# Bos taurus TNNC1 Troponin C, slow skeletal and cardiac muscles

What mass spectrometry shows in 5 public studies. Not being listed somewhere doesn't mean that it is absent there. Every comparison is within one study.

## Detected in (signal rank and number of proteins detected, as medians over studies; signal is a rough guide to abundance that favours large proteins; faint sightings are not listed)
skeletal muscle	#62 of 580 (2 studies, 54 to 71)
longissimus thoracis muscle	#220 of 600 (1 study)
foodcrust	#130 of 230 (1 study)

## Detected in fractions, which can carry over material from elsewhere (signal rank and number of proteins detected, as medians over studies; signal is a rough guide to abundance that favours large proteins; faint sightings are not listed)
heart, mitochondria	#120 of 3500 (1 study)